Macaca fascicularis GRPEL1 GrpE protein homolog

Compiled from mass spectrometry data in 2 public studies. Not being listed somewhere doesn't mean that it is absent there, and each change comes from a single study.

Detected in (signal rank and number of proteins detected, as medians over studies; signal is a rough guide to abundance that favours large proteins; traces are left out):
  cerebral cortex  #1400 of 5300 (1 study)
  spinal cord  #1900 of 5200 (1 study)

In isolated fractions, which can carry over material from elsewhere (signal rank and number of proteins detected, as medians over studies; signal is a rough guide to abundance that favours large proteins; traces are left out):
  cerebral cortex, synaptosomes  #950 of 7900 (1 study)